COX16 Cytochrome c oxidase assembly protein COX16, mitochondrial in Saccharomyces cerevisiae

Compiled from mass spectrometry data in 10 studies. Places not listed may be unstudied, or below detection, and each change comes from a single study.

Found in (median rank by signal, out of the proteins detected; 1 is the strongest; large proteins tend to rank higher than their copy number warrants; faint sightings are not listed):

- cultured cells — #2300 of 4300 (4 studies, 770 to 3000)

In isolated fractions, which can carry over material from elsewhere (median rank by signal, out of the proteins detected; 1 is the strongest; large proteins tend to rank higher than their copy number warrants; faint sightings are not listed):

- cultured cells, mitochondria — #790 of 2800 (3 studies, 660 to 840)

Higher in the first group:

- Saccharomyces cerevisiae cells | 42 °C for 60 min vs 25 °C, Hsf1-depleted Msn2/4-deleted cells | quantified only in Mutant pellet 42C (n=3)

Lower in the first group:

- Saccharomyces cerevisiae cells | 2 h recovery vs YPE growth, wild type | 1.5x (n=3)

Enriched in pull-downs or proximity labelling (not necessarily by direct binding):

- streptavidin pull-downs of biotinylated proteins from isolated mitochondria of Saccharomyces cerevisiae | intermembrane space APEX vs no APEX, wild type | quantified only in WT IMS-APEX (n=4)